**TGGT1_317720 – Putative eukaryotic translation initiation factor 3 subunit 7, Toxoplasma gondii**

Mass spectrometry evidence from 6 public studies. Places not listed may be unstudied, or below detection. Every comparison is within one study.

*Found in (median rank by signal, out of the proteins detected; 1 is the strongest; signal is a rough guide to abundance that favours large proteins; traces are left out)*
  tachyzoites  #190 of 4400 (3 studies, 180 to 200)
  cultured cells  #190 of 2600 (1 study)

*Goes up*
  Toxoplasma gondii infection vs uninfected — cultured human cells — quantified only in infected (n=6)

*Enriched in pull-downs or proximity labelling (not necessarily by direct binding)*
  SDHB-HA pull-down vs QCR2-HA pull-down — anti-HA immunoprecipitations from Toxoplasma gondii tachyzoites — 3.3x (n=4)